== LOC_Os03g10090 Mannitol transporter, putative, expressed, Oryza sativa ==

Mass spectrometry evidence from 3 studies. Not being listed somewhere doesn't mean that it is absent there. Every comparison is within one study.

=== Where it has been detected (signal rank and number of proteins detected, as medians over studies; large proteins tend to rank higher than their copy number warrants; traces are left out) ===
* leaf (Oryza sativa with Magnaporthe oryzae); no. 490 of 1600 (1 study)
* leaf; no. 2200 of 4500 (2 studies, 1900 to 2600)

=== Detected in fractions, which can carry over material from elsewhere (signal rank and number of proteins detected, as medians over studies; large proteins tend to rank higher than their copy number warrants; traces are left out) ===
* leaf, plasma membrane; no. 590 of 2000 (1 study)